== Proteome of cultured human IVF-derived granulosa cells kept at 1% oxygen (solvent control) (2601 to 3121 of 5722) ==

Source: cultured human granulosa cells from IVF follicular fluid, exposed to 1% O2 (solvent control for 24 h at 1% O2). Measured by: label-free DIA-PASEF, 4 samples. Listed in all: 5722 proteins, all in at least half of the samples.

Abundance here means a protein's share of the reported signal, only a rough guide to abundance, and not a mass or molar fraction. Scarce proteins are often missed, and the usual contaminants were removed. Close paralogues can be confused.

gene	share (ppm)	found_in
SIN3A	50	4/4
GBF1	50	4/4
PDK1	50	4/4
CDCP1	50	4/4
CUX1	50	4/4
PTPRE	50	4/4
RABEP2	50	4/4
OVCA2	50	4/4
NXF1	50	4/4
TAOK3	50	4/4
COMT	50	4/4
LAMC1	50	4/4
PAPOLA	50	4/4
ITGA1	49	4/4
PAK1	49	4/4
DRG1	49	4/4
DSC2	49	4/4
PSPH	49	4/4
NDUFS6	49	4/4
UBE2E2	49	4/4
GOLM1	49	4/4
WASHC5	49	4/4
UPP1	49	4/4
MTR	49	4/4
CHORDC1	49	4/4
NFIC	49	4/4
DNAJC13	49	4/4
CC2D1A	49	4/4
RAD21	49	4/4
ADO	49	4/4
RAB43	49	4/4
BUD31	49	4/4
KIAA0319L	49	4/4
PRKCD	49	4/4
MPDU1	49	4/4
CHERP	49	4/4
CSGALNACT1	49	4/4
AS3MT	49	4/4
NRBP1	49	4/4
WDR26	49	4/4
IGF1R	49	4/4
CCDC93	49	4/4
CFAP20	49	4/4
GRIPAP1	49	4/4
EXOSC2	49	4/4
PTK7	49	4/4
CYP1B1	49	4/4
NENF	49	4/4
LRBA	49	4/4
DNMT1	48	4/4
YES1	48	4/4
FAM136A	48	4/4
FAM114A2	48	4/4
NUCKS1	48	4/4
ELMOD2	48	4/4
CNNM3	48	4/4
POLR2B	48	4/4
HTT	48	4/4
GTF2F1	48	4/4
ABCB7	48	4/4
AGPAT3	48	4/4
ZNF598	48	4/4
RP2	48	4/4
MON2	48	4/4
NRP2	48	4/4
RAB3D	48	4/4
TRIM21	48	4/4
OAS3	48	4/4
LRRFIP2	48	4/4
PSME4	48	4/4
IRF2BP2	48	4/4
WDR44	48	4/4
GTF3C1	48	4/4
PIP4K2A	48	4/4
UBL5	48	4/4
DYNLT3	48	4/4
METTL26	48	4/4
SH3PXD2B	48	4/4
MGAT2	48	4/4
BOP1	48	4/4
MYO1E	48	4/4
SCAP	48	4/4
CLASP1	48	4/4
GSPT2	48	4/4
ARMC8	48	4/4
DPY30	48	4/4
GREB1	48	4/4
PHYHD1	48	4/4
CXCL6	48	4/4
MEMO1	48	4/4
WDR36	48	4/4
ARL2	48	4/4
CAP2	48	4/4
VPS16	48	4/4
MAP3K20	48	4/4
PPM1A	48	4/4
IMP4	48	4/4
MVK	48	4/4
NOMO1	48	4/4
OSBPL6	48	4/4
HTRA1	47	4/4
FXN	47	4/4
NEMF	47	4/4
SULT1A1/SULT1A2	47	4/4
GATAD2A	47	4/4
WDR11	47	4/4
SERPINI1	47	4/4
ANKRD22	47	4/4
STAT5B	47	4/4
TP53RK	47	4/4
LANCL2	47	4/4
AZGP1	47	4/4
ERI3	47	4/4
PTGR3	47	4/4
PHF6	47	4/4
PC	47	4/4
CDH2	47	4/4
TKFC	47	4/4
TIMP3	47	4/4
HGH1	47	4/4
FXR2	47	4/4
DNAJC10	47	4/4
CHPF	47	4/4
SLC25A36	47	4/4
KSR1	47	4/4
GPHN	47	4/4
SEC24B	47	4/4
MAP2	47	4/4
LACTB2	47	4/4
RAB25	47	3/4
SNX12	47	4/4
ISYNA1	47	4/4
GTF2B	47	4/4
STAT2	47	4/4
STAM	47	4/4
WDR4	47	4/4
UBAP2	46	4/4
SCAF4	46	4/4
PIK3C3	46	4/4
DCLK1	46	4/4
MEPCE	46	4/4
SLK	46	4/4
POGZ	46	4/4
GRWD1	46	4/4
WNK1	46	4/4
MORF4L2	46	4/4
EXOC2	46	4/4
TRIP12	46	4/4
PITHD1	46	4/4
SLC2A6	46	4/4
SNRPE	46	4/4
PIH1D1	46	4/4
ZFR	46	4/4
DEPTOR	46	4/4
CD2BP2	46	4/4
TMEM11	46	4/4
PIP4K2B	46	4/4
EZH2	46	4/4
DCAF8	46	4/4
GCA	46	4/4
HRAS	46	4/4
MRC2	46	4/4
SUGP2	46	4/4
HSPA14	46	4/4
MTARC2	46	4/4
FCGRT	46	4/4
RABGAP1	46	4/4
TRMT1	46	4/4
SLC46A3	46	4/4
NOC2L	46	4/4
ODR4	46	4/4
MPZL1	46	4/4
GHDC	46	4/4
EXOSC7	46	4/4
RANBP6	46	4/4
KIF2A	46	4/4
NDUFS5	46	4/4
UTP18	46	4/4
WASH6P	46	4/4
PLS1	46	4/4
PPP6R3	46	4/4
RNASET2	46	4/4
IGSF8	46	4/4
TUBG1	46	4/4
SLC35E1	46	4/4
PAAF1	46	4/4
LPIN2	45	4/4
FKBP15	45	4/4
CNPY4	45	4/4
PIK3C2A	45	4/4
SMPD1	45	4/4
USP13	45	4/4
ATG4B	45	4/4
PDCD4	45	4/4
ARHGEF6	45	4/4
VPS37A	45	4/4
SETD7	45	4/4
PTRH2	45	4/4
GOLIM4	45	4/4
PRRC2A	45	4/4
AMDHD1	45	4/4
TRIM29	45	4/4
PNKD	45	4/4
MBD2	45	4/4
KIRREL1	45	4/4
RAD23A	45	4/4
ALKBH5	45	4/4
PES1	45	4/4
STX18	45	4/4
SNX4	45	4/4
GOLPH3L	45	4/4
PDS5B	45	4/4
RAP2B	45	4/4
PTPN9	45	4/4
ERLEC1	45	4/4
ERC1	45	4/4
CYRIA	45	4/4
GOLGA3	45	4/4
PDHX	45	4/4
SPATS2L	45	4/4
CHAMP1	45	4/4
DENND4C	45	4/4
Q6ZSR9	45	4/4
AGO2	45	4/4
TOR1B	45	4/4
SUN1	45	4/4
PSTPIP2	45	4/4
PTPRG	45	4/4
TRAPPC5	45	4/4
SRPRA	45	4/4
THBS1	45	4/4
HSD17B11	45	4/4
BRK1	45	4/4
PLXDC2	44	4/4
PLA2G15	44	4/4
FBXO22	44	4/4
COG7	44	4/4
PTCD3	44	4/4
WDTC1	44	4/4
IFT27	44	4/4
USE1	44	4/4
DNPH1	44	4/4
PWP1	44	4/4
MSH2	44	4/4
ACYP1	44	4/4
CRYZL1	44	4/4
TMT1B	44	4/4
FBXL20	44	4/4
DPYD	44	4/4
LCN2	44	4/4
MGST3	44	4/4
KLHL7	44	4/4
CPSF3	44	4/4
RHOB	44	4/4
LYAR	44	4/4
PIR	44	4/4
RAB3A	44	4/4
FBXL18	44	4/4
DPY19L1	44	4/4
RPL7L1	44	4/4
CTBP2	44	4/4
ABRAXAS2	44	4/4
UBA3	44	4/4
FECH	44	4/4
MRI1	44	4/4
LARS2	44	4/4
ITPRID2	44	4/4
SCD5	44	4/4
NDUFB7	44	4/4
ANTXR1	44	4/4
TLE3	43	4/4
SPAG7	43	4/4
RNF213	43	4/4
IFIT5	43	4/4
LEMD3	43	4/4
APOOL	43	4/4
ENSA	43	4/4
EMC4	43	4/4
SLC47A1	43	4/4
PEX11B	43	4/4
FMR1	43	4/4
CDC42EP1	43	4/4
LRRC8A	43	4/4
RASA1	43	4/4
DIDO1	43	4/4
NUDT18	43	4/4
NCK1	43	4/4
MAP2K4	43	4/4
GPAT3	43	4/4
UBFD1	43	4/4
HNRNPLL	43	4/4
PHRF1	43	4/4
GOLGA4	43	4/4
NOVA2	43	4/4
DGLUCY	43	4/4
CCBE1	43	4/4
DBR1	43	4/4
AVL9	43	4/4
KIF21A	43	4/4
SLC2A10	43	4/4
LRRC57	43	4/4
CASK	43	4/4
DDX56	43	4/4
CCNK	43	4/4
WDR33	43	4/4
PPP1R12C	43	4/4
GNL1	43	4/4
TBCC	43	4/4
KPNA1	43	4/4
GBP6	43	4/4
EPS15	43	4/4
CASP4	43	4/4
RING1	43	4/4
VPS37B	43	4/4
YIPF4	42	4/4
PKP2	42	4/4
SNX27	42	4/4
PLRG1	42	4/4
PCCA	42	4/4
ANKHD1	42	4/4
DDX24	42	4/4
TADA2B	42	3/4
C11orf54	42	4/4
MLF2	42	4/4
DDX50	42	4/4
RIGI	42	4/4
PRRC2B	42	4/4
CHMP4A	42	4/4
DMAP1	42	4/4
RPS26	42	4/4
PTX3	42	4/4
HPF1	42	4/4
IQSEC1	42	4/4
LDAH	42	4/4
GNPNAT1	42	4/4
MAPK13	42	4/4
AKT1S1	42	4/4
RBM26	42	4/4
BET1L	42	4/4
MRPL43	42	4/4
SDK1	42	4/4
PITPNA	42	4/4
WDR75	42	4/4
PTGR2	42	4/4
CASP7	42	4/4
TP53I11	42	4/4
HEATR3	42	4/4
CPSF2	42	4/4
GSK3A	42	4/4
RNF214	42	4/4
ZCCHC8	42	4/4
COG6	42	4/4
POF1B	42	4/4
NDUFA7	42	4/4
NDUFB1	42	4/4
SBF1	42	4/4
NEK7	41	4/4
ROBO1	41	4/4
IMPDH1	41	4/4
RRP15	41	4/4
ANO10	41	4/4
COG4	41	4/4
AXL	41	4/4
CTR9	41	4/4
MRTFB	41	4/4
PGGT1B	41	4/4
GPKOW	41	4/4
STX6	41	4/4
ARHGDIB	41	4/4
GNPTG	41	4/4
ABHD6	41	4/4
GOSR1	41	4/4
TANC2	41	4/4
PORCN	41	4/4
ABCB8	41	4/4
GBP1	41	4/4
HDAC2	41	4/4
CLN5	41	4/4
IAH1	41	4/4
DIS3L2	41	4/4
QSOX1	41	4/4
WDR46	41	4/4
EFL1	41	4/4
ZNF512	41	4/4
EIF2AK2	41	4/4
LZIC	41	4/4
ACAD9	41	4/4
PPIL1	41	4/4
CMC2	41	4/4
RHOT2	41	4/4
PPIH	41	4/4
WDR3	41	4/4
HINT3	41	4/4
UBE2H	41	4/4
DDX39A	41	4/4
SCFD2	41	4/4
SNRPD1	41	4/4
IPO8	41	4/4
C11orf98	41	4/4
PLAAT3	41	4/4
MAK16	41	4/4
GGA3	41	4/4
COA4	41	4/4
AGO1	41	4/4
DNTTIP2	41	4/4
ASAP1	41	4/4
SIRPA	41	4/4
STAU2	41	4/4
XRN1	41	4/4
XXYLT1	41	4/4
CORO7	41	4/4
CD320	41	4/4
YY1	41	4/4
SEPHS1	41	4/4
ATP6V1D	41	4/4
SUMF1	41	4/4
SERPINE2	40	4/4
HOOK3	40	4/4
ADGRL2	40	4/4
LSR	40	4/4
AVEN	40	4/4
GRK2	40	4/4
APP	40	4/4
FHOD1	40	4/4
GATA6	40	4/4
DDX52	40	4/4
MARK3	40	4/4
AP2S1	40	4/4
MTMR2	40	4/4
RBM42	40	4/4
TMEM104	40	3/4
SUPT6H	40	4/4
EIF4G3	40	4/4
ZEB2	40	4/4
THOC1	40	4/4
MPG	40	4/4
SMARCE1	40	4/4
ISG15	40	4/4
APOBEC3C	40	4/4
SAP130	40	4/4
KDM1A	40	4/4
CHKB	40	4/4
NT5C2	40	4/4
QPRT	40	4/4
TMEM147	40	4/4
EPS8	40	4/4
STK17B	40	4/4
IL1B	40	4/4
NADK2	40	4/4
PPFIBP1	40	4/4
NUBP1	40	4/4
GMPR	40	4/4
POP1	40	4/4
PPOX	40	4/4
HECTD1	40	4/4
PTP4A2	40	4/4
S100A4	40	4/4
TRIP11	40	4/4
SCO1	40	4/4
SSU72	40	4/4
RWDD1	40	4/4
BIRC6	40	4/4
PYCARD	40	4/4
ARSB	40	4/4
ATP6V1H	40	4/4
VPS39	40	4/4
DIP2B	39	4/4
SREBF2	39	4/4
CD99	39	4/4
ALG9	39	4/4
PEX5	39	4/4
ZC3H7B	39	4/4
PLXNB3	39	4/4
KLC4	39	4/4
SNX18	39	4/4
AFDN	39	4/4
CBR4	39	4/4
UTP4	39	4/4
XRCC1	39	4/4
RHOU	39	4/4
IL6ST	39	4/4
MYO18A	39	4/4
HMGCR	39	4/4
PPIG	39	4/4
FUCA2	39	4/4
CAPG	39	4/4
ELP1	39	4/4
CUL4A	39	4/4
RBM28	39	4/4
TMEM87A	39	4/4
SVIL	39	4/4
THOC6	39	4/4
ALPL	39	4/4
MTMR6	39	4/4
DENND2B	39	4/4
ELP3	39	4/4
FAM20B	39	4/4
USP8	39	4/4
INTS5	39	4/4
AASDHPPT	39	4/4
GSDME	39	4/4
SRRM1	39	4/4
CDC42EP4	39	4/4
NUDT9	39	4/4
NELFA	39	4/4
NDUFAF4	39	4/4
SLC27A1	39	4/4
RNF40	39	4/4
RIDA	39	4/4
CCL20	39	4/4
CD14	39	4/4
DTX3L	39	4/4
SUPV3L1	39	4/4
RFC2	39	4/4
INPPL1	39	4/4
LUZP1	39	4/4
TBC1D5	39	4/4
EXOSC1	39	4/4
TOM1L1	39	4/4
NARS2	39	4/4
UBXN7	39	4/4